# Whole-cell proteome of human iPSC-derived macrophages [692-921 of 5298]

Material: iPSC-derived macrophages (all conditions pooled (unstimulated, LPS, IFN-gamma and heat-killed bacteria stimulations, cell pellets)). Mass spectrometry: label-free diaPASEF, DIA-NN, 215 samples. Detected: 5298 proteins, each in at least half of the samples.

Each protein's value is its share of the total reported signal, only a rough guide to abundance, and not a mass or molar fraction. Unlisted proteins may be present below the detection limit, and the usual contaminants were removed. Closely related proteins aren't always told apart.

• WIPF1, WAS/WASL-interacting protein family member 1 [O43516]; 0.027%
• CCT7, T-complex protein 1 subunit eta [Q99832]; 0.027%
• UAP1L1, UDP-N-acetylhexosamine pyrophosphorylase-like protein 1 [Q3KQV9]; 0.027%
• OLA1, Obg-like ATPase 1 [Q9NTK5]; 0.027%
• RAB8B, Ras-related protein Rab-8B [Q92930]; 0.027%
• PRKAR1A, cAMP-dependent protein kinase type I-alpha regulatory subunit [P10644]; 0.027%
• RAB2A, Ras-related protein Rab-2A [P61019]; 0.027%
• RPL19, Large ribosomal subunit protein eL19 [P84098]; 0.027%
• NSF, Vesicle-fusing ATPase [P46459]; 0.027%
• MYO1F, Unconventional myosin-If [O00160]; 0.027%
• CSK, Tyrosine-protein kinase CSK [P41240]; 0.027%
• SH3GL1, Endophilin-A2 [Q99961]; 0.026%
• PLS1, Plastin-1 [Q14651]; 0.026%
• ARHGAP1, Rho GTPase-activating protein 1 [Q07960]; 0.026%
• PPP1R18, Phostensin [Q6NYC8]; 0.026%
• PSMC6, 26S proteasome regulatory subunit 10B [P62333]; 0.026%
• NME1, Nucleoside diphosphate kinase A [P15531]; 0.026%
• RPS28, Small ribosomal subunit protein eS28 [P62857]; 0.026%
• GALK1, Galactokinase [P51570]; 0.026%
• NIT2, Omega-amidase NIT2 [Q9NQR4]; 0.026%
• EHD1, EH domain-containing protein 1 [Q9H4M9]; 0.026%
• G3BP1, Ras GTPase-activating protein-binding protein 1 [Q13283]; 0.026%
• DSTN, Destrin [P60981]; 0.026%
• UQCRC1, Cytochrome b-c1 complex subunit 1, mitochondrial [P31930]; 0.026%
• RAB35, Ras-related protein Rab-35 [Q15286]; 0.026%
• SRP14, Signal recognition particle 14 kDa protein [P37108]; 0.026%
• IFIT3, Interferon-induced protein with tetratricopeptide repeats 3 [O14879]; 0.026%
• ATP5ME, ATP synthase F(0) complex subunit e, mitochondrial [P56385]; 0.026%
• TMED9, Transmembrane emp24 domain-containing protein 9 [Q9BVK6]; 0.026%
• SCPEP1, Retinoid-inducible serine carboxypeptidase [Q9HB40]; 0.026%
• ARHGAP4, Rho GTPase-activating protein 4 [P98171]; 0.026%
• ECHS1, Enoyl-CoA hydratase, mitochondrial [P30084]; 0.026%
• PRKCA, Protein kinase C alpha type [P17252]; 0.026%
• ACSL4, Long-chain-fatty-acid--CoA ligase 4 [O60488]; 0.026%
• LAMTOR3, Ragulator complex protein LAMTOR3 [Q9UHA4]; 0.026%
• ALDH9A1, 4-trimethylaminobutyraldehyde dehydrogenase [P49189]; 0.026%
• RPS26, Small ribosomal subunit protein eS26 [P62854]; 0.026%
• ARHGEF6, Rho guanine nucleotide exchange factor 6 [Q15052]; 0.025%
• HMGA1, High mobility group protein HMG-I/HMG-Y [P17096]; 0.025%
• CAT, Catalase [P04040]; 0.025%
• RNASET2, Ribonuclease T2 [O00584]; 0.025%
• FKBP4, Peptidyl-prolyl cis-trans isomerase FKBP4 [Q02790]; 0.025%
• NECAP2, Adaptin ear-binding coat-associated protein 2 [Q9NVZ3]; 0.025%
• GCLC, Glutamate--cysteine ligase catalytic subunit [P48506]; 0.025%
• SARNP, SAP domain-containing ribonucleoprotein [P82979]; 0.025%
• ADISSP, Adipose-secreted signaling protein [Q9GZN8]; 0.025%
• KYNU, Kynureninase [Q16719]; 0.025%
• DDX6, Probable ATP-dependent RNA helicase DDX6 [P26196]; 0.025%
• ARCN1, Coatomer subunit delta [P48444]; 0.025%
• EPS15, Epidermal growth factor receptor substrate 15 [P42566]; 0.025%
• AIP, AH receptor-interacting protein [O00170]; 0.025%
• QPRT, Nicotinate-nucleotide pyrophosphorylase [carboxylating] [Q15274]; 0.025%
• GUSB, Beta-glucuronidase [P08236]; 0.025%
• PSMD4, 26S proteasome non-ATPase regulatory subunit 4 [P55036]; 0.025%
• PAFAH1B2, Platelet-activating factor acetylhydrolase IB subunit alpha2 [P68402]; 0.025%
• RAB32, Ras-related protein Rab-32 [Q13637]; 0.025%
• RAB6A, Ras-related protein Rab-6A [P20340]; 0.025%
• UFD1, Ubiquitin recognition factor in ER-associated degradation protein 1 [Q92890]; 0.025%
• CTSL, Procathepsin L [P07711]; 0.025%
• GOT1, Aspartate aminotransferase, cytoplasmic [P17174]; 0.025%
• LTA4H, Leukotriene A-4 hydrolase [P09960]; 0.025%
• SH3BP1, SH3 domain-binding protein 1 [Q9Y3L3]; 0.025%
• TXNDC5, Thioredoxin domain-containing protein 5 [Q8NBS9]; 0.025%
• NPEPPS, Puromycin-sensitive aminopeptidase [P55786]; 0.025%
• SNRPE, Small nuclear ribonucleoprotein E [P62304]; 0.025%
• PACSIN2, Protein kinase C and casein kinase substrate in neurons protein 2 [Q9UNF0]; 0.025%
• CACYBP, Calcyclin-binding protein [Q9HB71]; 0.025%
• FUBP1, Far upstream element-binding protein 1 [Q96AE4]; 0.025%
• DLST, Dihydrolipoyllysine-residue succinyltransferase component of 2-oxoglutarate dehydrogenase complex, mitochondrial [P36957]; 0.024%
• RAP1BL, Ras-related protein Rap-1b-like protein [A6NIZ1]; 0.024%
• TXNRD1, Thioredoxin reductase 1, cytoplasmic [Q16881]; 0.024%
• CD9, CD9 antigen [P21926]; 0.024%
• SF1, Splicing factor 1 [Q15637]; 0.024%
• MAT2B, Methionine adenosyltransferase 2 subunit beta [Q9NZL9]; 0.024%
• ILK, Scaffold protein ILK [Q13418]; 0.024%
• SEC22B, Vesicle-trafficking protein SEC22b [O75396]; 0.024%
• PSMB6, Proteasome subunit beta type-6 [P28072]; 0.024%
• DCTN1, Dynactin subunit 1 [Q14203]; 0.024%
• UBE2L3, Ubiquitin-conjugating enzyme E2 L3 [P68036]; 0.024%
• ERO1A, ERO1-like protein alpha [Q96HE7]; 0.024%
• TOLLIP, Toll-interacting protein [Q9H0E2]; 0.024%
• RENBP, N-acylglucosamine 2-epimerase [P51606]; 0.024%
• MATR3, Matrin-3 [P43243]; 0.024%
• CRYBB1, Beta-crystallin B1 [P53674]; 0.024%
• ISG15, Ubiquitin-like protein ISG15 [P05161]; 0.024%
• CHD4, Chromodomain-helicase-DNA-binding protein 4 [Q14839]; 0.024%
• PPA1, Inorganic pyrophosphatase [Q15181]; 0.024%
• CTNND1, Catenin delta-1 [O60716]; 0.024%
• PSMD3, 26S proteasome non-ATPase regulatory subunit 3 [O43242]; 0.024%
• DARS1, Aspartate--tRNA ligase, cytoplasmic [P14868]; 0.024%
• SUCLG2, Succinate--CoA ligase [GDP-forming] subunit beta, mitochondrial [Q96I99]; 0.024%
• ACOT9, Acyl-coenzyme A thioesterase 9, mitochondrial [Q9Y305]; 0.024%
• MYL6, Myosin light polypeptide 6 [P60660]; 0.024%
• TGFBI, Transforming growth factor-beta-induced protein ig-h3 [Q15582]; 0.024%
• TXNL1, Thioredoxin-like protein 1 [O43396]; 0.024%
• ACTR1A, Alpha-centractin [P61163]; 0.023%
• PRKCD, Protein kinase C delta type [Q05655]; 0.023%
• ATP5PB, ATP synthase peripheral stalk subunit b, mitochondrial [P24539]; 0.023%
• TMX1, Thioredoxin-related transmembrane protein 1 [Q9H3N1]; 0.023%
• AK1, Adenylate kinase isoenzyme 1 [P00568]; 0.023%
• SET, Protein SET [Q01105]; 0.023%
• COPG1, Coatomer subunit gamma-1 [Q9Y678]; 0.023%
• RPL36AL, Ribosomal protein eL42-like [Q969Q0]; 0.023%
• UBE2M, NEDD8-conjugating enzyme Ubc12 [P61081]; 0.023%
• ECH1, Delta(3,5)-Delta(2,4)-dienoyl-CoA isomerase, mitochondrial [Q13011]; 0.023%
• RANBP1, Ran-specific GTPase-activating protein [P43487]; 0.023%
• PRPS1, Ribose-phosphate pyrophosphokinase 1 [P60891]; 0.023%
• HNRNPR, Heterogeneous nuclear ribonucleoprotein R [O43390]; 0.023%
• PSMD2, 26S proteasome non-ATPase regulatory subunit 2 [Q13200]; 0.023%
• MAPK13, Mitogen-activated protein kinase 13 [O15264]; 0.023%
• ADSS2, Adenylosuccinate synthetase isozyme 2 [P30520]; 0.023%
• C3, Complement C3 [P01024]; 0.023%
• PSMB7, Proteasome subunit beta type-7 [Q99436]; 0.023%
• APEH, Acylamino-acid-releasing enzyme [P13798]; 0.023%
• SNX18, Sorting nexin-18 [Q96RF0]; 0.023%
• NCKAP1L, Nck-associated protein 1-like [P55160]; 0.023%
• ALCAM, CD166 antigen [Q13740]; 0.023%
• MAP2K1, Dual specificity mitogen-activated protein kinase kinase 1 [Q02750]; 0.023%
• AARS1, Alanine--tRNA ligase, cytoplasmic [P49588]; 0.023%
• MVP, Major vault protein [Q14764]; 0.023%
• VWA5A, von Willebrand factor A domain-containing protein 5A [O00534]; 0.023%
• CLIC4, Chloride intracellular channel protein 4 [Q9Y696]; 0.023%
• QARS1, Glutamine--tRNA ligase [P47897]; 0.023%
• LCP2, Lymphocyte cytosolic protein 2 [Q13094]; 0.023%
• EIF3G, Eukaryotic translation initiation factor 3 subunit G [O75821]; 0.022%
• RAB8A, Ras-related protein Rab-8A [P61006]; 0.022%
• NMT1, Glycylpeptide N-tetradecanoyltransferase 1 [P30419]; 0.022%
• NUDT21, Cleavage and polyadenylation specificity factor subunit 5 [O43809]; 0.022%
• DHX9, ATP-dependent RNA helicase A [Q08211]; 0.022%
• PSMD8, 26S proteasome non-ATPase regulatory subunit 8 [P48556]; 0.022%
• GALE, UDP-glucose 4-epimerase [Q14376]; 0.022%
• P2RX4, P2X purinoceptor 4 [Q99571]; 0.022%
• TOP1, DNA topoisomerase 1 [P11387]; 0.022%
• S100A6, Protein S100-A6 [P06703]; 0.022%
• NCSTN, Nicastrin [Q92542]; 0.022%
• DDT, D-dopachrome decarboxylase [P30046]; 0.022%
• EIF3A, Eukaryotic translation initiation factor 3 subunit A [Q14152]; 0.022%
• BROX, BRO1 domain-containing protein BROX [Q5VW32]; 0.022%
• APRT, Adenine phosphoribosyltransferase [P07741]; 0.022%
• ACP1, Low molecular weight phosphotyrosine protein phosphatase [P24666]; 0.022%
• PSMB3, Proteasome subunit beta type-3 [P49720]; 0.022%
• PPP1R7, Protein phosphatase 1 regulatory subunit 7 [Q15435]; 0.022%
• TNFAIP2, Tumor necrosis factor alpha-induced protein 2 [Q03169]; 0.022%
• WASF2, Actin-binding protein WASF2 [Q9Y6W5]; 0.022%
• PSMD7, 26S proteasome non-ATPase regulatory subunit 7 [P51665]; 0.022%
• PRKACA, cAMP-dependent protein kinase catalytic subunit alpha [P17612]; 0.022%
• CELF2, CUGBP Elav-like family member 2 [O95319]; 0.022%
• NSFL1C, NSFL1 cofactor p47 [Q9UNZ2]; 0.022%
• GYG1, Glycogenin-1 [P46976]; 0.022%
• ELAVL1, ELAV-like protein 1 [Q15717]; 0.022%
• PAFAH1B1, Platelet-activating factor acetylhydrolase IB subunit beta [P43034]; 0.022%
• MTA2, Metastasis-associated protein MTA2 [O94776]; 0.021%
• AHSA1, Activator of 90 kDa heat shock protein ATPase homolog 1 [O95433]; 0.021%
• NDUFB10, NADH dehydrogenase [ubiquinone] 1 beta subcomplex subunit 10 [O96000]; 0.021%
• ARL8A, ADP-ribosylation factor-like protein 8A [Q96BM9]; 0.021%
• SURF4, Surfeit locus protein 4 [O15260]; 0.021%
• REEP5, Receptor expression-enhancing protein 5 [Q00765]; 0.021%
• RALB, Ras-related protein Ral-B [P11234]; 0.021%
• QDPR, Dihydropteridine reductase [P09417]; 0.021%
• CSE1L, Exportin-2 [P55060]; 0.021%
• CNN2, Calponin-2 [Q99439]; 0.021%
• PABPC4, Polyadenylate-binding protein 4 [Q13310]; 0.021%
• VAMP8, Vesicle-associated membrane protein 8 [Q9BV40]; 0.021%
• ALDOC, Fructose-bisphosphate aldolase C [P09972]; 0.021%
• HGS, Hepatocyte growth factor-regulated tyrosine kinase substrate [O14964]; 0.021%
• PFKL, ATP-dependent 6-phosphofructokinase, liver type [P17858]; 0.021%
• SF3B3, Splicing factor 3B subunit 3 [Q15393]; 0.021%
• WBP2, WW domain-binding protein 2 [Q969T9]; 0.021%
• ARL3, ADP-ribosylation factor-like protein 3 [P36405]; 0.021%
• ARRB1, Beta-arrestin-1 [P49407]; 0.021%
• WARS1, Tryptophan--tRNA ligase, cytoplasmic [P23381]; 0.021%
• MESD, LRP chaperone MESD [Q14696]; 0.021%
• DERA, Deoxyribose-phosphate aldolase [Q9Y315]; 0.021%
• NDUFS7, NADH dehydrogenase [ubiquinone] iron-sulfur protein 7, mitochondrial [O75251]; 0.021%
• PRDX4, Peroxiredoxin-4 [Q13162]; 0.021%
• CISD2, CDGSH iron-sulfur domain-containing protein 2 [Q8N5K1]; 0.021%
• SUCLG1, Succinate--CoA ligase [ADP/GDP-forming] subunit alpha, mitochondrial [P53597]; 0.021%
• RTCA, RNA 3'-terminal phosphate cyclase [O00442]; 0.021%
• HYOU1, Hypoxia up-regulated protein 1 [Q9Y4L1]; 0.021%
• HP1BP3, Heterochromatin protein 1-binding protein 3 [Q5SSJ5]; 0.021%
• PLPBP, Pyridoxal phosphate homeostasis protein [O94903]; 0.021%
• SEC61A1, Protein transport protein Sec61 subunit alpha isoform 1 [P61619]; 0.021%
• API5, Apoptosis inhibitor 5 [Q9BZZ5]; 0.021%
• PRKAR2A, cAMP-dependent protein kinase type II-alpha regulatory subunit [P13861]; 0.021%
• HMOX1, Heme oxygenase 1 [P09601]; 0.02%
• SWAP70, Switch-associated protein 70 [Q9UH65]; 0.02%
• ILF2, Interleukin enhancer-binding factor 2 [Q12905]; 0.02%
• RPN2, Dolichyl-diphosphooligosaccharide--protein glycosyltransferase subunit 2 [P04844]; 0.02%
• SRSF7, Serine/arginine-rich splicing factor 7 [Q16629]; 0.02%
• NNT, NAD(P) transhydrogenase, mitochondrial [Q13423]; 0.02%
• APMAP, Adipocyte plasma membrane-associated protein [Q9HDC9]; 0.02%
• ARMT1, Damage-control phosphatase ARMT1 [Q9H993]; 0.02%
• MSR1, Macrophage scavenger receptor types I and II [P21757]; 0.02%
• RPL32, Large ribosomal subunit protein eL32 [P62910]; 0.02%
• HNRNPA0, Heterogeneous nuclear ribonucleoprotein A0 [Q13151]; 0.02%
• FASN, Fatty acid synthase [P49327]; 0.02%
• SCCPDH, Saccharopine dehydrogenase-like oxidoreductase [Q8NBX0]; 0.02%
• TOR1AIP1, Torsin-1A-interacting protein 1 [Q5JTV8]; 0.02%
• GGA1, ADP-ribosylation factor-binding protein GGA1 [Q9UJY5]; 0.02%
• PSMD6, 26S proteasome non-ATPase regulatory subunit 6 [Q15008]; 0.02%
• RPL36, Large ribosomal subunit protein eL36 [Q9Y3U8]; 0.02%
• VSIG4, V-set and immunoglobulin domain-containing protein 4 [Q9Y279]; 0.02%
• SNU13, NHP2-like protein 1 [P55769]; 0.02%
• RUVBL2, RuvB-like 2 [Q9Y230]; 0.02%
• SNX9, Sorting nexin-9 [Q9Y5X1]; 0.02%
• SGSH, N-sulphoglucosamine sulphohydrolase [P51688]; 0.02%
• CARM1, Histone-arginine methyltransferase CARM1 [Q86X55]; 0.02%
• XPNPEP1, Xaa-Pro aminopeptidase 1 [Q9NQW7]; 0.02%
• ATP2A2, Sarcoplasmic/endoplasmic reticulum calcium ATPase 2 [P16615]; 0.02%
• SNX12, Sorting nexin-12 [Q9UMY4]; 0.02%
• SF3B1, Splicing factor 3B subunit 1 [O75533]; 0.02%
• EIF6, Eukaryotic translation initiation factor 6 [P56537]; 0.02%
• SMS, Spermine synthase [P52788]; 0.02%
• EIF3B, Eukaryotic translation initiation factor 3 subunit B [P55884]; 0.02%
• ACAA2, 3-ketoacyl-CoA thiolase, mitochondrial [P42765]; 0.02%
• SEPTIN11, Septin-11 [Q9NVA2]; 0.02%
• USP5, Ubiquitin carboxyl-terminal hydrolase 5 [P45974]; 0.02%
• TPP2, Tripeptidyl-peptidase 2 [P29144]; 0.02%
• ALDH7A1, Alpha-aminoadipic semialdehyde dehydrogenase [P49419]; 0.02%
• AGPS, Alkyldihydroxyacetonephosphate synthase, peroxisomal [O00116]; 0.02%
• CAPNS1, Calpain small subunit 1 [P04632]; 0.02%
• MMP14, Matrix metalloproteinase-14 [P50281]; 0.02%
• PSMA3, Proteasome subunit alpha type-3 [P25788]; 0.02%
• C5AR1, C5a anaphylatoxin chemotactic receptor 1 [P21730]; 0.02%
• MPDU1, Mannose-P-dolichol utilization defect 1 protein [O75352]; 0.02%
• UBXN1, UBX domain-containing protein 1 [Q04323]; 0.019%
• MYO1C, Unconventional myosin-Ic [O00159]; 0.019%
• PSMB4, Proteasome subunit beta type-4 [P28070]; 0.019%
• KIF13B, Kinesin-like protein KIF13B [Q9NQT8]; 0.019%
• TCIRG1, V-type proton ATPase 116 kDa subunit a 3 [Q13488]; 0.019%